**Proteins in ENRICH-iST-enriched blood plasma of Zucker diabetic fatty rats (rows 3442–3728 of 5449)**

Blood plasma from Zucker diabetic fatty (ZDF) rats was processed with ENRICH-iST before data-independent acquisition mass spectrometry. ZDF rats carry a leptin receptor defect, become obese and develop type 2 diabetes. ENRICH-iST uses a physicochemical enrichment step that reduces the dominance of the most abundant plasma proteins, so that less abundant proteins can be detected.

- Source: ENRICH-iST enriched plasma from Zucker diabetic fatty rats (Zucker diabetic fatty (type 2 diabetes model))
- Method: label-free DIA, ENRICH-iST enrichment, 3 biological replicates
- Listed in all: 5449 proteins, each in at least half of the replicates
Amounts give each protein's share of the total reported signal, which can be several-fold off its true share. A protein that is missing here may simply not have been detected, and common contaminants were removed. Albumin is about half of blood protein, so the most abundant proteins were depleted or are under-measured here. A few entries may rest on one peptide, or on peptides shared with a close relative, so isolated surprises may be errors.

3442. Lrpap1 — 7.1 ppm
3443. Cand2 — 7.1 ppm
3444. Trafd1 — 7.1 ppm
3445. Soga1 — 7.1 ppm
3446. Ndufaf5 — 7.1 ppm
3447. Cnpy2 — 7.1 ppm
3448. Adam9 — 7 ppm
3449. Coq3 — 7 ppm
3450. Psmb9 — 7 ppm
3451. Acap2 — 7 ppm
3452. Srsf7 — 7 ppm
3453. Krit1 — 7 ppm
3454. Pomgnt1 — 7 ppm
3455. Trip6 — 7 ppm
3456. Nt5c2 — 7 ppm
3457. Zc3h12c — 7 ppm
3458. Gsta2 — 7 ppm
3459. Cux1 — 7 ppm
3460. Ccdc88a — 7 ppm
3461. Rida — 7 ppm
3462. Amacr — 6.9 ppm
3463. Dennd4a — 6.9 ppm
3464. Tspan6 — 6.9 ppm
3465. Clca1 — 6.9 ppm
3466. Ctbp2 — 6.9 ppm
3467. Dhrs1 — 6.9 ppm
3468. Mt-nd5 — 6.9 ppm
3469. Anxa6 — 6.9 ppm
3470. Zw10 — 6.9 ppm
3471. Tmem41b — 6.9 ppm
3472. Cog5 — 6.9 ppm
3473. Pnpla8 — 6.9 ppm
3474. Tpcn1 — 6.9 ppm
3475. Rilpl2 — 6.9 ppm
3476. Pabpc4 — 6.9 ppm
3477. Clpb — 6.9 ppm
3478. Magoh — 6.8 ppm
3479. LOC690000 — 6.8 ppm
3480. Tdrd7 — 6.8 ppm
3481. Rab2b — 6.8 ppm
3482. Snx14 — 6.8 ppm
3483. Dab2 — 6.8 ppm
3484. Oat — 6.8 ppm
3485. Hycc2 — 6.8 ppm
3486. Nod1 — 6.8 ppm
3487. Tubgcp2 — 6.8 ppm
3488. Mettl27 — 6.8 ppm
3489. Ivd — 6.8 ppm
3490. Tmem19 — 6.8 ppm, detected in 2 of 3
3491. Pofut1 — 6.8 ppm
3492. Git2 — 6.8 ppm
3493. Mien1 — 6.8 ppm
3494. Ces2e — 6.7 ppm
3495. Csnk2a1 — 6.7 ppm
3496. Yrdc — 6.7 ppm
3497. Ralgapa1 — 6.7 ppm
3498. Zfpl1 — 6.7 ppm
3499. Arl15 — 6.7 ppm
3500. Plin2 — 6.7 ppm
3501. Ap1ar — 6.7 ppm
3502. Sars2 — 6.7 ppm
3503. Hnrnpab — 6.7 ppm
3504. Ifnar2 — 6.7 ppm
3505. Dsp — 6.7 ppm
3506. Pars2 — 6.7 ppm
3507. Insr — 6.7 ppm
3508. Slc25a42 — 6.7 ppm
3509. Plpp3 — 6.6 ppm
3510. Snx6 — 6.6 ppm
3511. Map1b — 6.6 ppm
3512. Tpt1-ps1 — 6.6 ppm
3513. Eif2b4 — 6.6 ppm
3514. Kiaa2013 — 6.6 ppm
3515. Vps11 — 6.6 ppm
3516. H1-4 — 6.6 ppm
3517. Abraxas2 — 6.6 ppm
3518. Csnk1g1 — 6.6 ppm
3519. Rpl23 — 6.6 ppm
3520. Prkaa2 — 6.6 ppm
3521. Uqcrh — 6.6 ppm
3522. Ogt — 6.6 ppm
3523. Spart — 6.6 ppm
3524. Stim2 — 6.6 ppm
3525. Ttc39b — 6.6 ppm
3526. Commd2 — 6.6 ppm
3527. Rgs12 — 6.5 ppm
3528. Slc12a6 — 6.5 ppm
3529. Faah — 6.5 ppm
3530. Aida — 6.5 ppm
3531. Mrps26 — 6.5 ppm
3532. Cops5 — 6.5 ppm
3533. Ces2j — 6.5 ppm
3534. Gpt — 6.5 ppm
3535. Atp8b1 — 6.5 ppm
3536. Galnt10 — 6.5 ppm
3537. Ndufa6 — 6.5 ppm
3538. Thop1 — 6.5 ppm
3539. Cisd1 — 6.5 ppm
3540. RT1-T24-4 — 6.5 ppm
3541. Cthrc1 — 6.5 ppm
3542. Mrtfa — 6.5 ppm
3543. Pdpr — 6.5 ppm
3544. Tbcd — 6.5 ppm
3545. Slc38a2 — 6.5 ppm
3546. Nadk2 — 6.5 ppm
3547. Paxx — 6.5 ppm
3548. Snx2 — 6.5 ppm
3549. Exoc6b — 6.5 ppm, detected in 2 of 3
3550. Shbg — 6.4 ppm
3551. Vps16 — 6.4 ppm
3552. Ppp1r13l — 6.4 ppm
3553. Prmt5 — 6.4 ppm
3554. Haus2 — 6.4 ppm
3555. Wdr48 — 6.4 ppm
3556. Bloc1s1 — 6.4 ppm
3557. Sord — 6.4 ppm
3558. Mtfr1l — 6.4 ppm
3559. Pcsk5 — 6.4 ppm
3560. Tsfm — 6.4 ppm
3561. Elmod2 — 6.4 ppm
3562. Pkp2 — 6.4 ppm
3563. Itga5 — 6.4 ppm
3564. P01836 (Ig kappa chain C region, A allele) — 6.4 ppm
3565. Ripk1 — 6.4 ppm
3566. Vps37a — 6.4 ppm
3567. Rangap1 — 6.4 ppm
3568. Mocs1 — 6.4 ppm
3569. Cops2 — 6.4 ppm
3570. Srsf6 — 6.4 ppm
3571. Cog4 — 6.4 ppm
3572. Galnt18 — 6.4 ppm
3573. Cops7a — 6.4 ppm
3574. Plvap — 6.4 ppm
3575. Ecrg4 — 6.4 ppm
3576. Cyb5r1 — 6.4 ppm
3577. Oard1 — 6.4 ppm
3578. ENSRNOG00000063876 — 6.4 ppm
3579. Pctp — 6.3 ppm
3580. Shmt1 — 6.3 ppm
3581. Rpl6 — 6.3 ppm
3582. Col14a1 — 6.3 ppm
3583. Coq6 — 6.3 ppm
3584. Ubap1 — 6.3 ppm
3585. Rela — 6.3 ppm
3586. Osbpl2 — 6.3 ppm
3587. Ormdl3 — 6.3 ppm
3588. Hyal1 — 6.3 ppm
3589. Trappc6a — 6.3 ppm
3590. Mrpl43 — 6.3 ppm
3591. Trappc11 — 6.3 ppm
3592. Jchain — 6.3 ppm
3593. Baat — 6.3 ppm
3594. Col5a2 — 6.3 ppm
3595. Mprip — 6.3 ppm
3596. H6pd — 6.3 ppm
3597. Slc30a9 — 6.3 ppm
3598. Aaas — 6.3 ppm
3599. Rtn4rl2 — 6.2 ppm
3600. Wdr45b — 6.2 ppm
3601. Lamc1 — 6.2 ppm
3602. Kctd10 — 6.2 ppm, detected in 2 of 3
3603. Erlec1 — 6.2 ppm
3604. Aftph — 6.2 ppm
3605. Huwe1 — 6.2 ppm
3606. Pih1d1 — 6.2 ppm
3607. Cyfip2 — 6.2 ppm
3608. Poglut3 — 6.2 ppm
3609. Gip — 6.2 ppm
3610. Gna15 — 6.2 ppm
3611. Scg3 — 6.2 ppm
3612. Tpk1 — 6.2 ppm
3613. Ntpcr — 6.2 ppm
3614. Psat1 — 6.2 ppm
3615. Crot — 6.2 ppm
3616. Snf8 — 6.2 ppm
3617. Mcts1 — 6.2 ppm
3618. Commd6 — 6.2 ppm
3619. Cacna2d1 — 6.2 ppm
3620. Vcan — 6.2 ppm
3621. Cog6 — 6.2 ppm
3622. Fbxo6 — 6.2 ppm
3623. Ago2 — 6.2 ppm
3624. Apoo — 6.2 ppm
3625. Vps18 — 6.2 ppm
3626. Ppm1a — 6.1 ppm
3627. Pdzd8 — 6.1 ppm
3628. ENSRNOG00000071152 — 6.1 ppm, detected in 2 of 3
3629. Pip4k2c — 6.1 ppm
3630. Tyk2 — 6.1 ppm
3631. Spryd7 — 6.1 ppm
3632. Bmp2k — 6.1 ppm
3633. Txndc11 — 6.1 ppm
3634. Nenf — 6.1 ppm
3635. Tmem222 — 6.1 ppm
3636. Ranbp2 — 6.1 ppm
3637. Samd4b — 6.1 ppm
3638. Alox15 — 6.1 ppm
3639. Tbc1d14 — 6.1 ppm
3640. Atp11b — 6.1 ppm
3641. Ca1 — 6.1 ppm
3642. Stau2 — 6.1 ppm
3643. Dnajc16 — 6 ppm
3644. Mt-co1 — 6 ppm
3645. Adamtsl2 — 6 ppm
3646. Rps27 — 6 ppm
3647. Pithd1 — 6 ppm
3648. Ppih — 6 ppm
3649. Cilp2 — 6 ppm
3650. Ndrg3 — 6 ppm
3651. Ptgr1 — 6 ppm
3652. Tmem33 — 6 ppm
3653. Tmem181 — 6 ppm
3654. Igfbp2 — 6 ppm
3655. Opa3 — 6 ppm
3656. Taok2 — 6 ppm
3657. Bcs1l — 6 ppm
3658. Naaa — 6 ppm
3659. Borcs8 — 6 ppm
3660. Eml3 — 6 ppm
3661. Adam19 — 6 ppm
3662. Lep — 6 ppm, detected in 2 of 3
3663. Rnf20 — 6 ppm
3664. Dst — 6 ppm
3665. Slc35a1 — 5.9 ppm
3666. ENSRNOG00000062608 — 5.9 ppm
3667. Pex6 — 5.9 ppm
3668. Tyro3 — 5.9 ppm
3669. Cd276 — 5.9 ppm
3670. Nt5c3b — 5.9 ppm
3671. Blnk — 5.9 ppm
3672. Lmnb1 — 5.9 ppm
3673. Akt3 — 5.9 ppm
3674. Ube2h — 5.9 ppm
3675. Cert1 — 5.9 ppm
3676. Xpr1 — 5.9 ppm
3677. Exog — 5.9 ppm
3678. Anp32b — 5.9 ppm, detected in 2 of 3
3679. Itfg1 — 5.9 ppm
3680. Spag9 — 5.9 ppm
3681. Ubqln4 — 5.9 ppm
3682. Mdga1 — 5.9 ppm
3683. Fndc3a — 5.9 ppm
3684. Mrps22 — 5.9 ppm
3685. Dipk1a — 5.9 ppm
3686. Zc3h15 — 5.9 ppm
3687. Phkg2 — 5.9 ppm
3688. Mmp17 — 5.9 ppm
3689. Asrgl1 — 5.9 ppm
3690. Cog1 — 5.9 ppm
3691. Rpl8 — 5.9 ppm
3692. Dhx58 — 5.9 ppm
3693. Hddc3 — 5.9 ppm
3694. Rdh14 — 5.8 ppm
3695. Spr — 5.8 ppm
3696. Hebp1 — 5.8 ppm
3697. Aif1 — 5.8 ppm
3698. Dph6 — 5.8 ppm
3699. Stk38l — 5.8 ppm
3700. Ppp1r14b — 5.8 ppm
3701. Q6AY72 (UPF0449 protein C19orf25 homolog) — 5.8 ppm
3702. Them4 — 5.8 ppm
3703. Synrg — 5.8 ppm
3704. Mrtfb — 5.8 ppm
3705. Pxk — 5.8 ppm
3706. Rufy3 — 5.8 ppm
3707. Hsbp1 — 5.8 ppm
3708. Ttll12 — 5.8 ppm
3709. Iscu — 5.8 ppm
3710. Flvcr1 — 5.8 ppm
3711. Osbpl5 — 5.8 ppm
3712. Clns1a — 5.8 ppm
3713. Xylt2 — 5.8 ppm
3714. Eif2b5 — 5.8 ppm
3715. Tab2 — 5.8 ppm
3716. ENSRNOG00000066785 — 5.8 ppm
3717. Mrpl49 — 5.8 ppm
3718. Myoc — 5.8 ppm
3719. Mitd1 — 5.8 ppm, detected in 2 of 3
3720. Angel2 — 5.8 ppm
3721. Lsp1 — 5.7 ppm
3722. Grpel1 — 5.7 ppm
3723. Mtm1 — 5.7 ppm
3724. Osbpl3 — 5.7 ppm
3725. Prkg1 — 5.7 ppm
3726. Cd69 — 5.7 ppm
3727. Bnip2 — 5.7 ppm
3728. Ctsw — 5.7 ppm